# Rattus norvegicus Protein sprouty homolog 2 (Spry2)

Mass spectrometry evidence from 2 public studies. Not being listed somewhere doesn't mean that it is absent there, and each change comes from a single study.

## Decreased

* colonic epithelial cells isolated from male Wistar Munich rats; bile acid diet (1% w/w, 10 days) vs control diet: 1.4x (n=5)

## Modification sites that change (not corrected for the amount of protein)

* S11 phosphorylation (Q5HZA2): differentiated rat L6 myotubes; DNP vs untreated: 7.9x higher (n=4)
* S11 phosphorylation (Q5HZA2): differentiated rat L6 myotubes; aripiprazole vs untreated: quantified only in aripiprazole (n=4)
* S114 phosphorylation (Q5HZA2): differentiated rat L6 myotubes; aripiprazole vs untreated: 5.4x lower (n=4)